# Bos taurus ENDOG, Endonuclease G, mitochondrial

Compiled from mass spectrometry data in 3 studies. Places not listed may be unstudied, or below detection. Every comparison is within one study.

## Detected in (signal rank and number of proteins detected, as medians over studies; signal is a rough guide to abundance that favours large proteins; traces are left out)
* myoblasts [no. 2700 of 4800 (1 study)]
* kidney [no. 3300 of 5200 (1 study)]

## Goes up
* corpus luteum of German Fleckvieh dairy cows | pregnancy month 1-2 vs estrous cycle day 8-12 | 1.7× (n=8)